I79_007522, cysteine desulfurase, Cricetulus griseus [G3HAR4]

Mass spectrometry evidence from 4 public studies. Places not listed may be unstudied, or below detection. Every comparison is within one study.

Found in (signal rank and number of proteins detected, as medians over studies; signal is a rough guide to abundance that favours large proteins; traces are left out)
CHO-K1GS cells  no. 360 of 4700 (1 study)
CHO-K1 cells  no. 1300 of 4400 (3 studies, 800 to 1900)

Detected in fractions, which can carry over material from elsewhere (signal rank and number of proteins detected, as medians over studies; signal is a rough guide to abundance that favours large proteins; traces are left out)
CHO cells, subcellular fractions pooled  no. 770 of 4600 (1 study)